== Equus caballus MAP1S (microtubule-associated protein 1S) ==

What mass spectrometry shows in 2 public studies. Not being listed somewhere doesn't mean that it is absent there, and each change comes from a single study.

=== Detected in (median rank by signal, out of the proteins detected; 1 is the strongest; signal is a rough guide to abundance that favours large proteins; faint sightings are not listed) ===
right atrium: #1800 of 4800 (1 study)
left atrium: #1800 of 4500 (1 study)
right ventricle: #1900 of 4600 (1 study)
superficial digital flexor tendon: #2000 of 4600 (1 study)
common digital extensor tendon: #1800 of 3800 (1 study)
left ventricle: #2000 of 4500 (1 study)
deep digital flexor tendon: #2000 of 3900 (1 study)